Metabolite differences between the 6 cm and 2 cm root segments of the Arabidopsis thaliana sweet4 mutant

SWEET4 is a plasma-membrane hexose uniporter. sweet4 mutant Arabidopsis plants were grown for three weeks on ArtSoil, and their roots were sectioned along the axis. The 6 cm segment was compared with the segment nearest the tip by GC-MS of derivatized polar extracts.

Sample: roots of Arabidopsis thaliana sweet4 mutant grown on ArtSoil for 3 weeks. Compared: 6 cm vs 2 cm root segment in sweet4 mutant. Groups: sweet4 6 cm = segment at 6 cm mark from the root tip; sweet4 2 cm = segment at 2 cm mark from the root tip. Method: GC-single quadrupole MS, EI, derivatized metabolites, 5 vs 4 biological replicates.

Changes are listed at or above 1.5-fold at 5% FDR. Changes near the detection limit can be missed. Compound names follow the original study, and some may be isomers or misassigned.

Of 33 compounds compared, 2 were higher and 2 lower in “sweet4 6 cm” than in “sweet4 2 cm”.

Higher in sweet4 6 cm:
Raffinose	6.3×
GABA	2.1×

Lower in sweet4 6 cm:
Malic acid	2.7×
Glutamine	1.8×

Raffinose and GABA are higher in the older segment, while malic acid and glutamine are lower. The other genotypes show a similar axial pattern, so it mainly reflects root position.